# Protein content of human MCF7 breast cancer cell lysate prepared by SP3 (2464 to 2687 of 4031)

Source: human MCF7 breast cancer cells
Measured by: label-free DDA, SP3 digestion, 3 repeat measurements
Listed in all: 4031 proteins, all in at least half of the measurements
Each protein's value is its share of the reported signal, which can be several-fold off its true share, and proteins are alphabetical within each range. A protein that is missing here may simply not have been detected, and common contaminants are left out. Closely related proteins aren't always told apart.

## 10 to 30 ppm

| Symbol | Accession | Protein name |
| --- | --- | --- |
| AAAS | Q9NRG9 | Aladin |
| AAGAB | Q6PD74 | Alpha- and gamma-adaptin-binding protein p34 |
| ABHD14B | Q96IU4 | Putative protein-lysine deacylase ABHD14B |
| ACADM | P11310 | Medium-chain specific acyl-CoA dehydrogenase, mitochondrial |
| ACSS3 | Q9H6R3 | Acyl-CoA synthetase short-chain family member 3, mitochondrial |
| AKAP1 | Q92667 | A-kinase anchor protein 1, mitochondrial |
| AKAP13 | Q12802 | A-kinase anchor protein 13 |
| AKAP8 | O43823 | A-kinase anchor protein 8 |
| AKT2 | P31751 | RAC-beta serine/threonine-protein kinase |
| ALG1 | Q9BT22 | Chitobiosyldiphosphodolichol beta-mannosyltransferase |
| ANAPC7 | Q9UJX3 | Anaphase-promoting complex subunit 7 |
| ANKRD17 | O75179 | Ankyrin repeat domain-containing protein 17 |
| ANKRD28 | O15084 | Serine/threonine-protein phosphatase 6 regulatory ankyrin repeat subunit A |
| ARAP1 | Q96P48 | Arf-GAP with Rho-GAP domain, ANK repeat and PH domain-containing protein 1 |
| ARFGEF3 | Q5TH69 | Brefeldin A-inhibited guanine nucleotide-exchange protein 3 |
| ARID2 | Q68CP9 | AT-rich interactive domain-containing protein 2 |
| ATG4B | Q9Y4P1 | Cysteine protease ATG4B |
| ATP6V0A1 | Q93050 | V-type proton ATPase 116 kDa subunit a 1 |
| ATP6V1G1 | O75348 | V-type proton ATPase subunit G 1 |
| ATP6V1H | Q9UI12 | V-type proton ATPase subunit H |
| ATRX | P46100 | Transcriptional regulator ATRX |
| BABAM2 | Q9NXR7 | BRISC and BRCA1-A complex member 2 |
| BAG2 | O95816 | BAG family molecular chaperone regulator 2 |
| BCAS2 | O75934 | Pre-mRNA-splicing factor SPF27 |
| BCKDHA | P12694 | 2-oxoisovalerate dehydrogenase subunit alpha, mitochondrial |
| BCS1L | Q9Y276 | Mitochondrial chaperone BCS1 |
| BID | P55957 | BH3-interacting domain death agonist |
| BPNT2 | Q9NX62 | Golgi-resident adenosine 3',5'-bisphosphate 3'-phosphatase |
| C9orf78 | Q9NZ63 | Splicing factor C9orf78 |
| CAMK2G | Q13555 | Calcium/calmodulin-dependent protein kinase type II subunit gamma |
| CAPS | Q13938 | Calcyphosin |
| CD276 | Q5ZPR3 | CD276 antigen |
| CIAO1 | O76071 | Probable cytosolic iron-sulfur protein assembly protein CIAO1 |
| CLCC1 | Q96S66 | Chloride channel CLIC-like protein 1 |
| CLN6 | Q9NWW5 | Ceroid-lipofuscinosis neuronal protein 6 |
| CLPP | Q16740 | ATP-dependent Clp protease proteolytic subunit, mitochondrial |
| CNOT3 | O75175 | CCR4-NOT transcription complex subunit 3 |
| COG3 | Q96JB2 | Conserved oligomeric Golgi complex subunit 3 |
| COG4 | Q9H9E3 | Conserved oligomeric Golgi complex subunit 4 |
| COG5 | Q9UP83 | Conserved oligomeric Golgi complex subunit 5 |
| COG6 | Q9Y2V7 | Conserved oligomeric Golgi complex subunit 6 |
| COG8 | Q96MW5 | Conserved oligomeric Golgi complex subunit 8 |
| COMMD8 | Q9NX08 | COMM domain-containing protein 8 |
| CORO1A | P31146 | Coronin-1A |
| COX5A | P20674 | Cytochrome c oxidase subunit 5A, mitochondrial |
| CSNK1D/CSNK1E | P48730 | Casein kinase I isoform delta |
| CTSL | P07711 | Procathepsin L |
| CWF19L1 | Q69YN2 | CWF19-like protein 1 |
| CYP51A1 | Q16850 | Lanosterol 14-alpha demethylase |
| DAGLB | Q8NCG7 | Diacylglycerol lipase-beta |
| DBN1 | Q16643 | Drebrin |
| DBT | P11182 | Lipoamide acyltransferase component of branched-chain alpha-keto acid dehydrogenase complex, mitochondrial |
| DDX24 | Q9GZR7 | ATP-dependent RNA helicase DDX24 |
| DHODH | Q02127 | Dihydroorotate dehydrogenase (quinone), mitochondrial |
| DHX16 | O60231 | Pre-mRNA-splicing factor ATP-dependent RNA helicase DHX16 |
| DHX8 | Q14562 | ATP-dependent RNA helicase DHX8 |
| DPP9 | Q86TI2 | Dipeptidyl peptidase 9 |
| DRAP1 | Q14919 | Dr1-associated corepressor |
| EMC8 | O43402 | ER membrane protein complex subunit 8 |
| FAF1 | Q9UNN5 | FAS-associated factor 1 |
| FAM114A1 | Q8IWE2 | Protein NOXP20 |
| FKBP9 | O95302 | Peptidyl-prolyl cis-trans isomerase FKBP9 |
| FLOT1 | O75955 | Flotillin-1 |
| FOXK1 | P85037 | Forkhead box protein K1 |
| FUCA2 | Q9BTY2 | Plasma alpha-L-fucosidase |
| GABPA | Q06546 | GA-binding protein alpha chain |
| GALNT6 | Q8NCL4 | Polypeptide N-acetylgalactosaminyltransferase 6 |
| GAR1 | Q9NY12 | H/ACA ribonucleoprotein complex subunit 1 |
| GATA3 | P23771 | Trans-acting T-cell-specific transcription factor GATA-3 |
| GEMIN4 | P57678 | Gem-associated protein 4 |
| GIT1 | Q9Y2X7 | ARF GTPase-activating protein GIT1 |
| GNL3 | Q9BVP2 | Guanine nucleotide-binding protein-like 3 |
| GOPC | Q9HD26 | Golgi-associated PDZ and coiled-coil motif-containing protein |
| GPHN | Q9NQX3 | Gephyrin |
| GPX4 | P36969 | Phospholipid hydroperoxide glutathione peroxidase GPX4 |
| GTF2E2 | P29084 | Transcription initiation factor IIE subunit beta |
| HIBCH | Q6NVY1 | 3-hydroxyisobutyryl-CoA hydrolase, mitochondrial |
| HIP1 | O00291 | Huntingtin-interacting protein 1 |
| HPDL | Q96IR7 | 4-hydroxyphenylpyruvate dioxygenase-like protein |
| IGF2R | P11717 | Cation-independent mannose-6-phosphate receptor |
| IQGAP3 | Q86VI3 | Ras GTPase-activating-like protein IQGAP3 |
| ITGB5 | P18084 | Integrin beta-5 |
| ITPK1 | Q13572 | Inositol-tetrakisphosphate 1-kinase |
| KGD4 | P82909 | Alpha-ketoglutarate dehydrogenase component 4 |
| KIF21A | Q7Z4S6 | Kinesin-like protein KIF21A |
| LAMTOR1 | Q6IAA8 | Ragulator complex protein LAMTOR1 |
| LANCL2 | Q9NS86 | LanC-like protein 2 |
| LARP4 | Q71RC2 | La-related protein 4 |
| LBR | Q14739 | Delta(14)-sterol reductase LBR |
| LMAN2L | Q9H0V9 | VIP36-like protein |
| LRWD1 | Q9UFC0 | Leucine-rich repeat and WD repeat-containing protein 1 |
| MAIP1 | Q8WWC4 | m-AAA protease-interacting protein 1, mitochondrial |
| MAN2B1 | O00754 | Lysosomal alpha-mannosidase |
| MAPT | P10636 | Microtubule-associated protein tau |
| MBD3 | O95983 | Methyl-CpG-binding domain protein 3 |
| MCU | Q8NE86 | Calcium uniporter protein, mitochondrial |
| METTL3 | Q86U44 | N(6)-adenosine-methyltransferase catalytic subunit METTL3 |
| MIA2 | Q96PC5 | Melanoma inhibitory activity protein 2 |
| MIA3 | Q5JRA6 | Transport and Golgi organization protein 1 homolog |
| MOCS3 | O95396 | Adenylyltransferase and sulfurtransferase MOCS3 |
| MPHOSPH8 | Q99549 | M-phase phosphoprotein 8 |
| MRPL11 | Q9Y3B7 | Large ribosomal subunit protein uL11m |
| MRPL19 | P49406 | Large ribosomal subunit protein bL19m |
| MRPL28 | Q13084 | Large ribosomal subunit protein bL28m |
| MRPL41 | Q8IXM3 | Large ribosomal subunit protein mL41 |
| MRPL9 | Q9BYD2 | Large ribosomal subunit protein bL9m |
| MRPS17 | Q9Y2R5 | Small ribosomal subunit protein uS17m |
| MRPS25 | P82663 | Small ribosomal subunit protein mS25 |
| MRPS35 | P82673 | Small ribosomal subunit protein mS35 |
| MRPS6 | P82932 | Small ribosomal subunit protein bS6m |
| MTHFD2 | P13995 | Bifunctional methylenetetrahydrofolate dehydrogenase/cyclohydrolase, mitochondrial |
| NARS2 | Q96I59 | Asparaginyl-tRNA synthetase |
| NCBP2 | P52298 | Nuclear cap-binding protein subunit 2 |
| NCDN | Q9UBB6 | Neurochondrin |
| NCEH1 | Q6PIU2 | Neutral cholesterol ester hydrolase 1 |
| NCOA5 | Q9HCD5 | Nuclear receptor coactivator 5 |
| NCOR1 | O75376 | Nuclear receptor corepressor 1 |
| NCSTN | Q92542 | Nicastrin |
| NDUFA12 | Q9UI09 | NADH dehydrogenase [ubiquinone] 1 alpha subcomplex subunit 12 |
| NDUFA13 | Q9P0J0 | NADH dehydrogenase [ubiquinone] 1 alpha subcomplex subunit 13 |
| NDUFA6 | P56556 | NADH dehydrogenase [ubiquinone] 1 alpha subcomplex subunit 6 |
| NECTIN2 | Q92692 | Nectin-2 |
| NEDD4 | P46934 | E3 ubiquitin-protein ligase NEDD4 |
| NFIC | P08651 | Nuclear factor 1 C-type |
| NPC1 | O15118 | NPC intracellular cholesterol transporter 1 |
| NT5C | Q8TCD5 | 5'(3')-deoxyribonucleotidase, cytosolic type |
| NT5C3A | Q9H0P0 | Cytosolic 5'-nucleotidase 3A |
| NUBP1 | P53384 | Cytosolic Fe-S cluster assembly factor NUBP1 |
| NUDCD2 | Q8WVJ2 | NudC domain-containing protein 2 |
| NUDCD3 | Q8IVD9 | NudC domain-containing protein 3 |
| NUDT9 | Q9BW91 | ADP-ribose pyrophosphatase, mitochondrial |
| NUP37 | Q8NFH4 | Nucleoporin Nup37 |
| NUP43 | Q8NFH3 | Nucleoporin Nup43 |
| NUP50 | Q9UKX7 | Nuclear pore complex protein Nup50 |
| OS9 | Q13438 | Protein OS-9 |
| OXA1L | Q15070 | Mitochondrial inner membrane protein OXA1L |
| PARN | O95453 | Poly(A)-specific ribonuclease PARN |
| PBDC1 | Q9BVG4 | Protein PBDC1 |
| PCYOX1L | Q8NBM8 | Prenylcysteine oxidase 1-like |
| PDIA5 | Q14554 | Protein disulfide-isomerase A5 |
| PDLIM7 | Q9NR12 | PDZ and LIM domain protein 7 |
| PHAF1 | Q9BSU1 | Phagosome assembly factor 1 |
| PHF2 | O75151 | Lysine-specific demethylase PHF2 |
| PI4KB | Q9UBF8 | Phosphatidylinositol 4-kinase beta |
| PIK3R1 | P27986 | Phosphatidylinositol 3-kinase regulatory subunit alpha |
| PLEKHF2 | Q9H8W4 | Pleckstrin homology domain-containing family F member 2 |
| POLR2E | P19388 | DNA-directed RNA polymerases I, II, and III subunit RPABC1 |
| PPM1H | Q9ULR3 | Protein phosphatase 1H |
| PPP1R13L | Q8WUF5 | RelA-associated inhibitor |
| PRRC2A | P48634 | Protein PRRC2A |
| PSMF1 | Q92530 | Proteasome inhibitor PI31 subunit |
| PSMG2 | Q969U7 | Proteasome assembly chaperone 2 |
| PTER | Q96BW5 | N-acetyltaurine hydrolase |
| PTGR2 | Q8N8N7 | Prostaglandin reductase 2 |
| PUM3 | Q15397 | Pumilio homolog 3 |
| QRICH1 | Q2TAL8 | Transcriptional regulator QRICH1 |
| QSOX2 | Q6ZRP7 | Sulfhydryl oxidase 2 |
| QTRT1 | Q9BXR0 | Queuine tRNA-ribosyltransferase catalytic subunit 1 |
| RAB4A | P20338 | Ras-related protein Rab-4A |
| RABEP2 | Q9H5N1 | Rab GTPase-binding effector protein 2 |
| RABGGTA | Q92696 | Geranylgeranyl transferase type-2 subunit alpha |
| RHEB | Q15382 | GTP-binding protein Rheb |
| RIC8A | Q9NPQ8 | Chaperone Ric-8A |
| RMND1 | Q9NWS8 | Required for meiotic nuclear division protein 1 homolog |
| ROCK1 | Q13464 | Rho-associated protein kinase 1 |
| RPA3 | P35244 | Replication protein A 14 kDa subunit |
| RRM2 | P31350 | Ribonucleoside-diphosphate reductase subunit M2 |
| RRP1 | P56182 | Ribosomal RNA processing protein 1 homolog A |
| SAFB2 | Q14151 | Scaffold attachment factor B2 |
| SAP30BP | Q9UHR5 | SAP30-binding protein |
| SCAF4 | O95104 | SR-related and CTD-associated factor 4 |
| SCD | O00767 | Stearoyl-CoA desaturase |
| SEC62 | Q99442 | Translocation protein SEC62 |
| SLC35E1 | Q96K37 | Solute carrier family 35 member E1 |
| SLC6A14 | Q9UN76 | Sodium- and chloride-dependent neutral and basic amino acid transporter B(0+) |
| SMAP1 | Q8IYB5 | Stromal membrane-associated protein 1 |
| SMG9 | Q9H0W8 | Nonsense-mediated mRNA decay factor SMG9 |
| SMNDC1 | O75940 | Survival of motor neuron-related-splicing factor 30 |
| SNX4 | O95219 | Sorting nexin-4 |
| SOD2 | P04179 | Superoxide dismutase [Mn], mitochondrial |
| SPATA20 | Q8TB22 | Spermatogenesis-associated protein 20 |
| SPC25 | Q9HBM1 | Kinetochore protein Spc25 |
| SPOUT1 | Q5T280 | 28S rRNA (uridine-N(3))-methyltransferase |
| SPTLC2 | O15270 | Serine palmitoyltransferase 2 |
| STAM2 | O75886 | Signal transducing adapter molecule 2 |
| STAT2 | P52630 | Signal transducer and activator of transcription 2 |
| STK38 | Q15208 | Serine/threonine-protein kinase 38 |
| STK39 | Q9UEW8 | STE20/SPS1-related proline-alanine-rich protein kinase |
| STRN3 | Q13033 | Striatin-3 |
| STX17 | P56962 | Syntaxin-17 |
| STX7 | O15400 | Syntaxin-7 |
| SUDS3 | Q9H7L9 | Sin3 histone deacetylase corepressor complex component SDS3 |
| SUGP1 | Q8IWZ8 | SURP and G-patch domain-containing protein 1 |
| SUN1 | O94901 | SUN domain-containing protein 1 |
| SURF1 | Q15526 | Surfeit locus protein 1 |
| SVIL | O95425 | Supervillin |
| TBCC | Q15814 | Tubulin-specific chaperone C |
| TGOLN2 | O43493 | Trans-Golgi network integral membrane protein 2 |
| THBS1 | P07996 | Thrombospondin-1 |
| THOC5 | Q13769 | THO complex subunit 5 |
| THOC6 | Q86W42 | THO complex subunit 6 |
| TJP3 | O95049 | Tight junction protein ZO-3 |
| TMEM97 | Q5BJF2 | Sigma intracellular receptor 2 |
| TOLLIP | Q9H0E2 | Toll-interacting protein |
| TOMM34 | Q15785 | Mitochondrial import receptor subunit TOM34 |
| TOR1AIP2 | Q8NFQ8 | Torsin-1A-interacting protein 2 |
| TRIM56 | Q9BRZ2 | E3 ubiquitin-protein ligase TRIM56 |
| TRIP11 | Q15643 | Thyroid receptor-interacting protein 11 |
| TRPS1 | Q9UHF7 | Zinc finger transcription factor Trps1 |
| TUBGCP2 | Q9BSJ2 | Gamma-tubulin complex component 2 |
| UACA | Q9BZF9 | Uveal autoantigen with coiled-coil domains and ankyrin repeats |
| UBE3A | Q05086 | Ubiquitin-protein ligase E3A |
| UFSP2 | Q9NUQ7 | Ufm1-specific protease 2 |
| USP11 | P51784 | Ubiquitin carboxyl-terminal hydrolase 11 |
| USP3 | Q9Y6I4 | Ubiquitin carboxyl-terminal hydrolase 3 |
| VAMP8 | Q9BV40 | Vesicle-associated membrane protein 8 |
| VPS16 | Q9H269 | Vacuolar protein sorting-associated protein 16 homolog |
| VPS35L | Q7Z3J2 | VPS35 endosomal protein-sorting factor-like |
| VPS36 | Q86VN1 | Vacuolar protein-sorting-associated protein 36 |
| WDHD1 | O75717 | WD repeat and HMG-box DNA-binding protein 1 |
| WDR26 | Q9H7D7 | WD repeat-containing protein 26 |
| WDR33 | Q9C0J8 | pre-mRNA 3' end processing protein WDR33 |
| WIZ | O95785 | Protein Wiz |
| YTHDF2 | Q9Y5A9 | YTH domain-containing family protein 2 |